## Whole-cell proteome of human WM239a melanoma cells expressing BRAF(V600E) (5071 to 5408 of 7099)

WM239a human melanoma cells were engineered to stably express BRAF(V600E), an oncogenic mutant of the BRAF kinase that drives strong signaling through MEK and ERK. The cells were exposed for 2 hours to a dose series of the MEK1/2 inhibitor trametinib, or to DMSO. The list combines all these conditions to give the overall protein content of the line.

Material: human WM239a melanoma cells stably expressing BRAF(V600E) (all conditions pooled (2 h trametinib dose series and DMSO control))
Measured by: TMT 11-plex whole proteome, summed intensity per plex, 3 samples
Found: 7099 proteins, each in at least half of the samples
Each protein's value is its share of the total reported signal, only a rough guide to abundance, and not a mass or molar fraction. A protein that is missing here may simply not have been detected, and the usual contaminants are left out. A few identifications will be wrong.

Vacuole membrane protein 1 (VMP1) [Q96GC9]: 4.8 ppm; Mediator of RNA polymerase II transcription subunit 29 (MED29) [Q9NX70]: 4.8 ppm; Protein Wiz (WIZ) [O95785]: 4.8 ppm; Zinc finger CCHC domain-containing protein 9 (ZCCHC9) [Q8N567]: 4.8 ppm; Methyl-CpG-binding domain protein 1 (MBD1) [Q9UIS9]: 4.8 ppm; Angiomotin-like protein 1 (AMOTL1) [Q8IY63]: 4.8 ppm; MAP kinase-activated protein kinase 3 (MAPKAPK3) [Q16644]: 4.8 ppm; Filamin-binding LIM protein 1 (FBLIM1) [Q8WUP2]: 4.8 ppm; UDP-glucuronic acid decarboxylase 1 (UXS1) [Q8NBZ7]: 4.8 ppm; Zinc finger MYM-type protein 6 (ZMYM6) [O95789]: 4.8 ppm, found in 2 of 3; Smad nuclear-interacting protein 1 (SNIP1) [Q8TAD8]: 4.8 ppm; Nuclear receptor coactivator 2 (NCOA2) [Q15596]: 4.8 ppm; Nuclear receptor-binding factor 2 (NRBF2) [Q96F24]: 4.8 ppm; Serine/threonine-protein phosphatase 2A 56 kDa regulatory subunit alpha isoform (PPP2R5A) [Q15172]: 4.8 ppm; Katanin p60 ATPase-containing subunit A-like 1 (KATNAL1) [Q9BW62]: 4.7 ppm; Dedicator of cytokinesis protein 4 (DOCK4) [Q8N1I0]: 4.7 ppm; DNA topoisomerase 2-binding protein 1 (TOPBP1) [Q92547]: 4.7 ppm; Protein odr-4 homolog (ODR4) [Q5SWX8]: 4.7 ppm; Pentatricopeptide repeat-containing protein 2, mitochondrial (PTCD2) [Q8WV60]: 4.7 ppm; 3-oxoacyl-[acyl-carrier-protein] synthase, mitochondrial (OXSM) [Q9NWU1]: 4.7 ppm; Vasculin (GPBP1) [Q86WP2]: 4.7 ppm; Transient receptor potential cation channel subfamily M member 4 (TRPM4) [Q8TD43]: 4.7 ppm; Lathosterol oxidase (SC5D) [O75845]: 4.7 ppm; Protein-glutamine gamma-glutamyltransferase 2 (TGM2) [P21980]: 4.7 ppm; CD320 antigen (CD320) [Q9NPF0]: 4.7 ppm; Protocadherin Fat 1 (FAT1) [Q14517]: 4.7 ppm; Myotubularin-related protein 12 (MTMR12) [Q9C0I1]: 4.7 ppm.
Alpha-globin transcription factor CP2 (TFCP2) [Q12800]: 4.7 ppm; Cleavage stimulation factor subunit 2 tau variant (CSTF2T) [Q9H0L4]: 4.7 ppm; AMSH-like protease (STAMBPL1) [Q96FJ0]: 4.7 ppm; Zinc finger protein 462 (ZNF462) [Q96JM2]: 4.7 ppm; Protein ARV1 (ARV1) [Q9H2C2]: 4.7 ppm; Zinc finger MYM-type protein 3 (ZMYM3) [Q14202]: 4.7 ppm; Transcription factor Sp3 (SP3) [Q02447]: 4.7 ppm; NAD(+) hydrolase SARM1 (SARM1) [Q6SZW1]: 4.7 ppm; Branched-chain alpha-ketoacid dehydrogenase kinase (BCKDK) [O14874]: 4.7 ppm; Serine/threonine-protein kinase Nek6 (NEK6) [Q9HC98]: 4.7 ppm; Translation factor GUF1, mitochondrial (GUF1) [Q8N442]: 4.7 ppm; Mannose-6-phosphate isomerase (MPI) [P34949]: 4.7 ppm; E3 SUMO-protein ligase ZNF451 (ZNF451) [Q9Y4E5]: 4.6 ppm; Calcium uniporter protein, mitochondrial (MCU) [Q8NE86]: 4.6 ppm; Proton-coupled zinc antiporter SLC30A9, mitochondrial (SLC30A9) [Q6PML9]: 4.6 ppm; Activating signal cointegrator 1 complex subunit 1 (ASCC1) [Q8N9N2]: 4.6 ppm; Beta-mannosidase (MANBA) [O00462]: 4.6 ppm; Mechanosensitive cation channel TMEM63A (TMEM63A) [O94886]: 4.6 ppm; Equilibrative nucleoside transporter 1 (SLC29A1) [Q99808]: 4.6 ppm; B-cell receptor CD22 (CD22) [P20273]: 4.6 ppm; Nuclease EXOG, mitochondrial (EXOG) [Q9Y2C4]: 4.6 ppm; RNA-binding protein 7 (RBM7) [Q9Y580]: 4.6 ppm; Transforming growth factor beta receptor type 3 (TGFBR3) [Q03167]: 4.6 ppm; Protein SCAF11 (SCAF11) [Q99590]: 4.6 ppm; Cell division cycle protein 20 homolog (CDC20) [Q12834]: 4.6 ppm; Serine/threonine-protein kinase Chk2 (CHEK2) [O96017]: 4.6 ppm; tRNA (34-2'-O)-methyltransferase regulator WDR6 (WDR6) [Q9NNW5]: 4.6 ppm.
PAX-interacting protein 1 (PAXIP1) [Q6ZW49]: 4.6 ppm; Peroxisomal ATPase PEX1 (PEX1) [O43933]: 4.6 ppm; Pleckstrin homology domain-containing family F member 1 (PLEKHF1) [Q96S99]: 4.6 ppm; Osteopetrosis-associated transmembrane protein 1 (OSTM1) [Q86WC4]: 4.6 ppm, found in 2 of 3; Coiled-coil domain-containing protein 9 (CCDC9) [Q9Y3X0]: 4.6 ppm; MAP/microtubule affinity-regulating kinase 3 (MARK3) [P27448]: 4.6 ppm; Tax1-binding protein 3 (TAX1BP3) [O14907]: 4.5 ppm; Phosphatidylinositol-3-phosphate phosphatase MTMR1 (MTMR1) [Q13613]: 4.5 ppm; Integrator complex subunit 6 (INTS6) [Q9UL03]: 4.5 ppm; Origin recognition complex subunit 1 (ORC1) [Q13415]: 4.5 ppm; tRNA wybutosine-synthesizing protein 3 homolog (TYW3) [Q6IPR3]: 4.5 ppm; WD repeat-containing protein 89 (WDR89) [Q96FK6]: 4.5 ppm; Ethanolaminephosphotransferase 1 (SELENOI) [Q9C0D9]: 4.5 ppm; Ubiquitin carboxyl-terminal hydrolase 1 (USP1) [O94782]: 4.5 ppm; Negative regulator of P-body association (NBDY) [A0A0U1RRE5]: 4.5 ppm; Collagen alpha-1(XIV) chain (COL14A1) [Q05707]: 4.5 ppm; RING finger protein unkempt homolog (UNK) [Q9C0B0]: 4.5 ppm; Transmembrane and ubiquitin-like domain-containing protein 1 (TMUB1) [Q9BVT8]: 4.5 ppm; Zinc finger protein 592 (ZNF592) [Q92610]: 4.5 ppm; RNA-binding motif protein, X-linked 2 (RBMX2) [Q9Y388]: 4.5 ppm; Four and a half LIM domains protein 3 (FHL3) [Q13643]: 4.5 ppm; Securin (PTTG1/PTTG2/PTTG3P) [O95997]: 4.5 ppm; Nucleosome-remodeling factor subunit BPTF (BPTF) [Q12830]: 4.5 ppm; Inositol-trisphosphate 3-kinase B (ITPKB) [P27987]: 4.5 ppm; Nuclear factor related to kappa-B-binding protein (NFRKB) [Q6P4R8]: 4.5 ppm; Sister chromatid cohesion protein DCC1 (DSCC1) [Q9BVC3]: 4.5 ppm; DnaJ homolog subfamily C member 16 (DNAJC16) [Q9Y2G8]: 4.5 ppm.
Ubiquitin domain-containing protein 1 (UBTD1) [Q9HAC8]: 4.4 ppm; H(+)/Cl(-) exchange transporter 5 (CLCN5) [P51795]: 4.4 ppm; Death domain-associated protein 6 (DAXX) [Q9UER7]: 4.4 ppm; WD repeat domain phosphoinositide-interacting protein 1 (WIPI1) [Q5MNZ9]: 4.4 ppm; Microprocessor complex subunit DGCR8 (DGCR8) [Q8WYQ5]: 4.4 ppm; Myocardin-related transcription factor B (MRTFB) [Q9ULH7]: 4.4 ppm; SWI/SNF-related matrix-associated actin-dependent regulator of chromatin subfamily E member 1-related (HMG20B) [Q9P0W2]: 4.4 ppm; Formylglycine-generating enzyme (SUMF1) [Q8NBK3]: 4.4 ppm; Protein FAM83H (FAM83H) [Q6ZRV2]: 4.4 ppm; Serine/threonine-protein phosphatase 6 regulatory subunit 2 (PPP6R2) [O75170]: 4.4 ppm; RNA-binding motif, single-stranded-interacting protein 2 (RBMS2) [Q15434]: 4.4 ppm; Vascular endothelial zinc finger 1 (VEZF1) [Q14119]: 4.4 ppm; Transcription initiation factor TFIID subunit 4 (TAF4) [O00268]: 4.4 ppm; Transcription elongation factor SPT4 (SUPT4H1) [P63272]: 4.4 ppm; Receptor-interacting serine/threonine-protein kinase 2 (RIPK2) [O43353]: 4.4 ppm; Transforming growth factor beta-1-induced transcript 1 protein (TGFB1I1) [O43294]: 4.4 ppm; Zinc finger protein with KRAB and SCAN domains 1 (ZKSCAN1) [P17029]: 4.4 ppm; Upstream stimulatory factor 2 (USF2) [Q15853]: 4.4 ppm; Coiled-coil domain-containing protein 9B (CCDC9B) [Q6ZUT6]: 4.4 ppm; TATA box-binding protein-like 1 (TBPL1) [P62380]: 4.4 ppm; E3 ubiquitin-protein ligase XIAP (XIAP) [P98170]: 4.4 ppm; Rho guanine nucleotide exchange factor TIAM1 (TIAM1) [Q13009]: 4.4 ppm; MRG/MORF4L-binding protein (MRGBP) [Q9NV56]: 4.4 ppm; Zinc finger protein 787 (ZNF787) [Q6DD87]: 4.4 ppm; Rab GTPase-activating protein 1-like (RABGAP1L) [Q5R372]: 4.4 ppm; Aldo-keto reductase family 1 member C3 (AKR1C3/AKR1C1/AKR1C4) [P42330]: 4.4 ppm; Alpha-mannosidase 2x (MAN2A2) [P49641]: 4.4 ppm.
Protocadherin-1 (PCDH1) [Q08174]: 4.4 ppm; Mitogen-activated protein kinase kinase kinase 20 (MAP3K20) [Q9NYL2]: 4.4 ppm; RNA polymerase II elongation factor ELL (ELL) [P55199]: 4.4 ppm; Na(+)/H(+) exchange regulatory cofactor NHE-RF2 (NHERF2) [Q15599]: 4.3 ppm; Pleckstrin homology domain-containing family F member 2 (PLEKHF2) [Q9H8W4]: 4.3 ppm; E3 ubiquitin-protein ligase RNF113A (RNF113A) [O15541]: 4.3 ppm; Rho GTPase-activating protein 21 (ARHGAP21) [Q5T5U3]: 4.3 ppm, found in 2 of 3; Fucose-1-phosphate guanylyltransferase (FPGT) [O14772]: 4.3 ppm; Lambda-crystallin homolog (CRYL1) [Q9Y2S2]: 4.3 ppm; Methylsterol monooxygenase 1 (MSMO1) [Q15800]: 4.3 ppm; F-box only protein 28 (FBXO28) [Q9NVF7]: 4.3 ppm; Xaa-Pro aminopeptidase 3 (XPNPEP3) [Q9NQH7]: 4.3 ppm; Mitochondrial ubiquitin ligase activator of NFKB 1 (MUL1) [Q969V5]: 4.3 ppm; tRNA (carboxymethyluridine(34)-5-O)-methyltransferase ALKBH8 (ALKBH8) [Q96BT7]: 4.3 ppm; DENN domain-containing protein 4C (DENND4C) [Q5VZ89]: 4.3 ppm; Pleckstrin homology domain-containing family A member 2 (PLEKHA2) [Q9HB19]: 4.3 ppm; Diacylglycerol kinase alpha (DGKA) [P23743]: 4.3 ppm; Proton-transporting V-type ATPase complex assembly regulator TMEM9 (TMEM9) [Q9P0T7]: 4.3 ppm, found in 2 of 3; Di-N-acetylchitobiase (CTBS) [Q01459]: 4.3 ppm; Protein NPAT (NPAT) [Q14207]: 4.3 ppm; Mitochondrial pyruvate carrier 2 (MPC2) [O95563]: 4.3 ppm, found in 2 of 3; Mitochondrial import inner membrane translocase subunit Tim10 B (TIMM10B) [Q9Y5J6]: 4.3 ppm; Trafficking protein particle complex subunit 6B (TRAPPC6B) [Q86SZ2]: 4.3 ppm; Calcium release-activated calcium channel protein 1 (ORAI1) [Q96D31]: 4.3 ppm; TBC1 domain family member 7 (TBC1D7) [Q9P0N9]: 4.3 ppm; Proline-rich protein 11 (PRR11) [Q96HE9]: 4.3 ppm; Interferon-related developmental regulator 2 (IFRD2) [Q12894]: 4.3 ppm, found in 2 of 3.
SEC14-like protein 1 (SEC14L1) [Q92503]: 4.3 ppm; Coronin-1A (CORO1A) [P31146]: 4.3 ppm; Trafficking protein particle complex subunit 10 (TRAPPC10) [P48553]: 4.2 ppm; Branched-chain-amino-acid aminotransferase, mitochondrial (BCAT2) [O15382]: 4.2 ppm; Transmembrane protein 41B (TMEM41B) [Q5BJD5]: 4.2 ppm; Protein phosphatase Slingshot homolog 3 (SSH3) [Q8TE77]: 4.2 ppm; Ragulator complex protein LAMTOR1 (LAMTOR1) [Q6IAA8]: 4.2 ppm; Calcium uptake protein 1, mitochondrial (MICU1) [Q9BPX6]: 4.2 ppm; Mpv17-like protein 2 (MPV17L2) [Q567V2]: 4.2 ppm; mRNA (2'-O-methyladenosine-N(6)-)-methyltransferase (PCIF1) [Q9H4Z3]: 4.2 ppm; Leukocyte receptor cluster member 9 (LENG9) [Q96B70]: 4.2 ppm; Maternal embryonic leucine zipper kinase (MELK) [Q14680]: 4.2 ppm; Mediator of RNA polymerase II transcription subunit 10 (MED10) [Q9BTT4]: 4.2 ppm; Protein NipSnap homolog 3A (NIPSNAP3A) [Q9UFN0]: 4.2 ppm; Mitochondrial import inner membrane translocase subunit Tim8 A (TIMM8A) [O60220]: 4.2 ppm, found in 2 of 3; Tumor necrosis factor receptor superfamily member 6 (FAS) [P25445]: 4.2 ppm; cGMP-inhibited 3',5'-cyclic phosphodiesterase 3B (PDE3B) [Q13370]: 4.2 ppm; Tropomodulin-2 (TMOD2) [Q9NZR1]: 4.2 ppm; RNA exonuclease 1 homolog (REXO1) [Q8N1G1]: 4.2 ppm; Pleckstrin homology domain-containing family B member 2 (PLEKHB2) [Q96CS7]: 4.2 ppm; Zinc finger HIT domain-containing protein 2 (ZNHIT2) [Q9UHR6]: 4.2 ppm; Dual specificity protein kinase CLK3 (CLK3) [P49761]: 4.2 ppm; SLIT-ROBO Rho GTPase-activating protein 1 (SRGAP1) [Q7Z6B7]: 4.2 ppm; BTB/POZ domain-containing protein 1 (BTBD1) [Q9H0C5]: 4.2 ppm, found in 2 of 3; Nonsense-mediated mRNA decay factor SMG7 (SMG7) [Q92540]: 4.2 ppm; Ubiquinol-cytochrome c reductase complex assembly factor 1 (UQCC1) [Q9NVA1]: 4.2 ppm; NAD-dependent protein deacetylase sirtuin-3, mitochondrial (SIRT3) [Q9NTG7]: 4.2 ppm, found in 2 of 3.
NOP protein chaperone 1 (NOPCHAP1) [Q8N5I9]: 4.1 ppm; TRPM8 channel-associated factor 2 (TCAF2) [A6NFQ2]: 4.1 ppm; Adiponectin receptor protein 1 (ADIPOR1) [Q96A54]: 4.1 ppm, found in 2 of 3; Acyl-CoA:lysophosphatidylglycerol acyltransferase 1 (LPGAT1) [Q92604]: 4.1 ppm; Baculoviral IAP repeat-containing protein 7 (BIRC7) [Q96CA5]: 4.1 ppm; Selenoprotein K (SELENOK) [Q9Y6D0]: 4.1 ppm; Transmembrane protein 131 (TMEM131) [Q92545]: 4.1 ppm; Eukaryotic peptide chain release factor GTP-binding subunit ERF3B (GSPT2) [Q8IYD1]: 4.1 ppm; Lipoamide acyltransferase component of branched-chain alpha-keto acid dehydrogenase complex, mitochondrial (DBT) [P11182]: 4.1 ppm; E3 SUMO-protein ligase PIAS2 (PIAS2) [O75928]: 4.1 ppm; TBC1 domain family member 10B (TBC1D10B) [Q4KMP7]: 4.1 ppm; Interleukin-1 receptor-associated kinase 1 (IRAK1) [P51617]: 4.1 ppm; 3-beta-hydroxysteroid-Delta(8),Delta(7)-isomerase (EBP) [Q15125]: 4.1 ppm, found in 2 of 3; Zinc finger protein 609 (ZNF609) [O15014]: 4.1 ppm; Chromodomain Y-like protein (CDYL) [Q9Y232]: 4.1 ppm; NGFI-A-binding protein 1 (NAB1) [Q13506]: 4.1 ppm; Ubiquitin carboxyl-terminal hydrolase 32 (USP32) [Q8NFA0]: 4.1 ppm; A-kinase anchor protein 11 (AKAP11) [Q9UKA4]: 4.1 ppm; Cytoplasmic dynein 2 heavy chain 1 (DYNC2H1) [Q8NCM8]: 4.1 ppm; BSD domain-containing protein 1 (BSDC1) [Q9NW68]: 4.1 ppm; Semaphorin-3B (SEMA3B) [Q13214]: 4.1 ppm; PHD and RING finger domain-containing protein 1 (PHRF1) [Q9P1Y6]: 4.1 ppm; Selenide, water dikinase 2 (SEPHS2) [Q99611]: 4.1 ppm; Chromosome transmission fidelity protein 18 homolog (CHTF18) [Q8WVB6]: 4.1 ppm; Protein phosphatase 1 regulatory subunit 15B (PPP1R15B) [Q5SWA1]: 4.1 ppm, found in 2 of 3; COMM domain-containing protein 5 (COMMD5) [Q9GZQ3]: 4.1 ppm; Protein phosphatase 1 regulatory subunit 3D (PPP1R3D) [O95685]: 4 ppm, found in 2 of 3.
TGF-beta receptor type-1 (TGFBR1) [P36897]: 4 ppm; Intersectin-1 (ITSN1) [Q15811]: 4 ppm; Paired amphipathic helix protein Sin3b (SIN3B) [O75182]: 4 ppm; ERO1-like protein beta (ERO1B) [Q86YB8]: 4 ppm; Ubiquitin-like FUBI-ribosomal protein eS30 fusion protein (FAU) [P62861]: 4 ppm, found in 2 of 3; Tripartite motif-containing protein 3 (TRIM3) [O75382]: 4 ppm; Transmembrane protein 135 (TMEM135) [Q86UB9]: 4 ppm; COX assembly mitochondrial protein 2 homolog (CMC2) [Q9NRP2]: 4 ppm; AP-5 complex subunit zeta-1 (AP5Z1) [O43299]: 4 ppm; Lymphoid-specific helicase (HELLS) [Q9NRZ9]: 4 ppm; Plastin-1 (PLS1) [Q14651]: 4 ppm; Peroxisomal targeting signal 1 receptor (PEX5) [P50542]: 4 ppm; U6 snRNA-associated Sm-like protein LSm7 (LSM7) [Q9UK45]: 4 ppm, found in 2 of 3; Protein mono-ADP-ribosyltransferase PARP12 (PARP12) [Q9H0J9]: 4 ppm; DnaJ homolog subfamily C member 15 (DNAJC15) [Q9Y5T4]: 4 ppm; Condensin-2 complex subunit H2 (NCAPH2) [Q6IBW4]: 4 ppm; Aldo-keto reductase family 1 member B10 (AKR1B10) [O60218]: 4 ppm, found in 2 of 3; Ceramide synthase 6 (CERS6) [Q6ZMG9]: 4 ppm; Endophilin-B2 (SH3GLB2) [Q9NR46]: 4 ppm; ER membrane protein complex subunit 5 (MMGT1) [Q8N4V1]: 4 ppm; Ribosomal protein S6 kinase alpha-4 (RPS6KA4) [O75676]: 4 ppm; E3 ubiquitin-protein ligase KCMF1 (KCMF1) [Q9P0J7]: 4 ppm; Centrosomal protein 43 (CEP43) [O95684]: 4 ppm; Caspase-7 (CASP7) [P55210]: 4 ppm; B-cell CLL/lymphoma 9-like protein (BCL9L) [Q86UU0]: 4 ppm; Mitochondrial fission process protein 1 (MTFP1) [Q9UDX5]: 4 ppm; Mismatch repair endonuclease PMS2 (PMS2) [P54278]: 4 ppm.
Krueppel-like factor 16 (KLF16) [Q9BXK1]: 4 ppm; Ankyrin repeat domain-containing protein SOWAHC (SOWAHC) [Q53LP3]: 4 ppm; Runt-related transcription factor 1 (RUNX1) [Q01196]: 3.9 ppm; Actin filament-associated protein 1-like 1 (AFAP1L1) [Q8TED9]: 3.9 ppm; Molybdenum cofactor sulfurase (MOCOS) [Q96EN8]: 3.9 ppm; N-alpha-acetyltransferase 30 (NAA30) [Q147X3]: 3.9 ppm; Thiosulfate sulfurtransferase (TST) [Q16762]: 3.9 ppm; Multiple inositol polyphosphate phosphatase 1 (MINPP1) [Q9UNW1]: 3.9 ppm; D-glutamate cyclase, mitochondrial (DGLUCY) [Q7Z3D6]: 3.9 ppm; WD repeat-containing protein 37 (WDR37) [Q9Y2I8]: 3.9 ppm; Transcription initiation factor TFIID subunit 10 (TAF10) [Q12962]: 3.9 ppm, found in 2 of 3; Methionine-R-sulfoxide reductase B2, mitochondrial (MSRB2) [Q9Y3D2]: 3.9 ppm; Eukaryotic translation initiation factor 2-alpha kinase 3 (EIF2AK3) [Q9NZJ5]: 3.9 ppm; Nuclear factor of activated T-cells 5 (NFAT5) [O94916]: 3.9 ppm; Tight junction-associated protein 1 (TJAP1) [Q5JTD0]: 3.9 ppm; Uncharacterized protein C1orf122 (C1orf122) [Q6ZSJ8]: 3.9 ppm; NEDD4-like E3 ubiquitin-protein ligase WWP2 (WWP2) [O00308]: 3.9 ppm; Gem-associated protein 2 (GEMIN2) [O14893]: 3.9 ppm; Ribosomal biogenesis factor (RBIS) [Q8N0T1]: 3.9 ppm; Cystathionine beta-synthase (CBS) [P35520]: 3.9 ppm; Transmembrane protein 87B (TMEM87B) [Q96K49]: 3.9 ppm; Cadherin-19 (CDH19) [Q9H159]: 3.9 ppm; Probable JmjC domain-containing histone demethylation protein 2C (JMJD1C) [Q15652]: 3.9 ppm; E3 ubiquitin-protein ligase RNF149 (RNF149) [Q8NC42]: 3.9 ppm; GDP-D-glucose phosphorylase 1 (GDPGP1) [Q6ZNW5]: 3.9 ppm; Nicotinate-nucleotide pyrophosphorylase [carboxylating] (QPRT) [Q15274]: 3.8 ppm, found in 2 of 3; Transcription factor 12 (TCF12) [Q99081]: 3.8 ppm.
Stimulator of interferon genes protein (STING1) [Q86WV6]: 3.8 ppm; TSC22 domain family protein 1 (TSC22D1) [Q15714]: 3.8 ppm; Histone-lysine N-methyltransferase SETDB1 (SETDB1) [Q15047]: 3.8 ppm; 2-oxoadipate dehydrogenase complex component E1 (DHTKD1) [Q96HY7]: 3.8 ppm; Membrane cofactor protein (CD46) [P15529]: 3.8 ppm; Oxysterol-binding protein-related protein 6 (OSBPL6) [Q9BZF3]: 3.8 ppm; Centrosomal protein of 78 kDa (CEP78) [Q5JTW2]: 3.8 ppm; 2-amino-3-ketobutyrate coenzyme A ligase, mitochondrial (GCAT) [O75600]: 3.8 ppm; Casein kinase I isoform epsilon (CSNK1E) [P49674]: 3.8 ppm; Peroxisomal membrane protein PMP34 (SLC25A17) [O43808]: 3.8 ppm; Plasma membrane ascorbate-dependent reductase CYBRD1 (CYBRD1) [Q53TN4]: 3.8 ppm; Alpha/beta hydrolase domain-containing protein 17B (ABHD17B) [Q5VST6]: 3.8 ppm; Protein ECT2 (ECT2) [Q9H8V3]: 3.8 ppm; Serine/threonine/tyrosine-interacting protein (STYX) [Q8WUJ0]: 3.8 ppm; Syntaxin-binding protein 4 (STXBP4) [Q6ZWJ1]: 3.8 ppm; Leucine-rich repeat protein SHOC-2 (SHOC2) [Q9UQ13]: 3.8 ppm; Zinc finger CCHC domain-containing protein 8 (ZCCHC8) [Q6NZY4]: 3.8 ppm; Cyclin-dependent kinase 13 (CDK13) [Q14004]: 3.8 ppm; Tyrosine-protein kinase Yes (YES1) [P07947]: 3.8 ppm; Protein-lysine N-trimethyltransferase SMYD5 (SMYD5) [Q6GMV2]: 3.8 ppm; Protein HIRA (HIRA) [P54198]: 3.8 ppm; Excitatory amino acid transporter 1 (SLC1A3) [P43003]: 3.8 ppm; Fidgetin-like protein 1 (FIGNL1) [Q6PIW4]: 3.8 ppm; Coiled-coil-helix-coiled-coil-helix domain-containing protein 2 (CHCHD2/CHCHD2P9) [Q9Y6H1]: 3.8 ppm; Bridge-like lipid transfer protein family member 3B (BLTP3B) [A0JNW5]: 3.8 ppm; Chromodomain-helicase-DNA-binding protein 9 (CHD9) [Q3L8U1]: 3.8 ppm; Protein EFR3 homolog A (EFR3A) [Q14156]: 3.8 ppm.
Telomerase protein component 1 (TEP1) [Q99973]: 3.8 ppm; E3 ubiquitin-protein ligase RNF126 (RNF126) [Q9BV68]: 3.8 ppm; Breast cancer metastasis-suppressor 1-like protein (BRMS1L) [Q5PSV4]: 3.8 ppm; Cytochrome c oxidase copper chaperone (COX17) [Q14061]: 3.8 ppm; Menin (MEN1) [O00255]: 3.8 ppm; Glycerol-3-phosphate acyltransferase 3 (GPAT3) [Q53EU6]: 3.7 ppm, found in 2 of 3; Aprataxin (APTX) [Q7Z2E3]: 3.7 ppm; Gem-associated protein 6 (GEMIN6) [Q8WXD5]: 3.7 ppm; WD repeat and FYVE domain-containing protein 3 (WDFY3) [Q8IZQ1]: 3.7 ppm; Small integral membrane protein 26 (SMIM26) [A0A096LP01]: 3.7 ppm; Probable ATP-dependent RNA helicase DHX34 (DHX34) [Q14147]: 3.7 ppm; DNA-binding protein REPIN1 (REPIN1) [Q9BWE0]: 3.7 ppm; Geminin (GMNN) [O75496]: 3.7 ppm, found in 2 of 3; Out at first protein homolog (OAF) [Q86UD1]: 3.7 ppm, found in 2 of 3; Putative RNA-binding protein 15B (RBM15B) [Q8NDT2]: 3.7 ppm; Alpha-ketoglutarate-dependent dioxygenase alkB homolog 3 (ALKBH3) [Q96Q83]: 3.7 ppm; Histone-lysine N-methyltransferase NSD3 (NSD3) [Q9BZ95]: 3.7 ppm; Protein yippee-like 5 (YPEL5) [P62699]: 3.7 ppm; Peroxisomal ATPase PEX6 (PEX6) [Q13608]: 3.7 ppm; Biogenesis of lysosome-related organelles complex 1 subunit 1 (BLOC1S1) [P78537]: 3.7 ppm; Holliday junction recognition protein (HJURP) [Q8NCD3]: 3.7 ppm; Bifunctional heparan sulfate N-deacetylase/N-sulfotransferase 1 (NDST1) [P52848]: 3.7 ppm; Unconventional myosin-XIX (MYO19) [Q96H55]: 3.7 ppm; Ribonucleoprotein PTB-binding 2 (RAVER2) [Q9HCJ3]: 3.7 ppm; AP-4 complex subunit epsilon-1 (AP4E1) [Q9UPM8]: 3.7 ppm; Cohesin subunit SA-2 (STAG2) [Q8N3U4]: 3.7 ppm, found in 2 of 3; Probable RNA-binding protein EIF1AD (EIF1AD) [Q8N9N8]: 3.7 ppm.
Neurobeachin-like protein 1 (NBEAL1) [Q6ZS30]: 3.7 ppm; Inositol 1,4,5-trisphosphate-gated calcium channel ITPR1 (ITPR1) [Q14643]: 3.7 ppm; Histone chaperone ASF1B (ASF1B) [Q9NVP2]: 3.7 ppm; Nectin-3 (NECTIN3) [Q9NQS3]: 3.7 ppm; Caspase recruitment domain-containing protein 16 (CARD16/CASP1) [Q5EG05]: 3.7 ppm; Sorbin and SH3 domain-containing protein 2 (SORBS2) [O94875]: 3.7 ppm; TLE family member 5 (TLE5) [Q08117]: 3.7 ppm, found in 2 of 3; Abscission/NoCut checkpoint regulator (ZFYVE19) [Q96K21]: 3.7 ppm; Solute carrier family 35 member F2 (SLC35F2) [Q8IXU6]: 3.7 ppm, found in 2 of 3; Mitochondrial protein C2orf69 (C2orf69) [Q8N8R5]: 3.7 ppm; Microspherule protein 1 (MCRS1) [Q96EZ8]: 3.6 ppm; Nuclear receptor subfamily 2 group C member 2 (NR2C2) [P49116]: 3.6 ppm; Proline/serine-rich coiled-coil protein 1 (PSRC1) [Q6PGN9]: 3.6 ppm; Golgi phosphoprotein 3-like (GOLPH3L) [Q9H4A5]: 3.6 ppm; Triple functional domain protein (TRIO) [O75962]: 3.6 ppm; E3 ubiquitin-protein ligase SMURF1 (SMURF1) [Q9HCE7]: 3.6 ppm, found in 2 of 3; Histone deacetylase 7 (HDAC7) [Q8WUI4]: 3.6 ppm; Centrosomal protein of 55 kDa (CEP55) [Q53EZ4]: 3.6 ppm; BAG family molecular chaperone regulator 4 (BAG4) [O95429]: 3.6 ppm; Protein CEBPZOS (CEBPZOS) [A8MTT3]: 3.6 ppm; F-box/LRR-repeat protein 17 (FBXL17) [Q9UF56]: 3.6 ppm; Ubiquitin-conjugating enzyme E2 B (UBE2B) [P63146]: 3.6 ppm, found in 2 of 3; Biorientation of chromosomes in cell division protein 1 (BOD1) [Q96IK1]: 3.6 ppm; Mediator of RNA polymerase II transcription subunit 28 (MED28) [Q9H204]: 3.6 ppm; Ceramide synthase 1 (CERS1) [P27544]: 3.6 ppm; Ras-related protein Rab-6B (RAB6B) [Q9NRW1]: 3.6 ppm; Transcription factor COE1 (EBF1/EBF3) [Q9UH73]: 3.6 ppm.
Intraflagellar transport protein 81 homolog (IFT81) [Q8WYA0]: 3.6 ppm; Intermembrane lipid transfer protein VPS13A (VPS13A) [Q96RL7]: 3.6 ppm; Golgi-associated plant pathogenesis-related protein 1 (GLIPR2) [Q9H4G4]: 3.6 ppm; Sedoheptulokinase (SHPK) [Q9UHJ6]: 3.6 ppm; Leucine-rich repeat-containing protein 41 (LRRC41) [Q15345]: 3.6 ppm, found in 2 of 3; Kynureninase (KYNU) [Q16719]: 3.6 ppm, found in 2 of 3; Cell division control protein 45 homolog (CDC45) [O75419]: 3.6 ppm, found in 2 of 3; Proton-coupled zinc antiporter SLC30A5 (SLC30A5) [Q8TAD4]: 3.6 ppm; Glucose-6-phosphate exchanger SLC37A4 (SLC37A4) [O43826]: 3.6 ppm; MAP kinase-activating death domain protein (MADD) [Q8WXG6]: 3.5 ppm; Mitochondrial inner membrane protein Mpv17 (MPV17) [P39210]: 3.5 ppm, found in 2 of 3; Aftiphilin (AFTPH) [Q6ULP2]: 3.5 ppm; Testis-specific Y-encoded-like protein 1 (TSPYL1) [Q9H0U9]: 3.5 ppm; E3 ubiquitin-protein ligase TRIM65 (TRIM65) [Q6PJ69]: 3.5 ppm.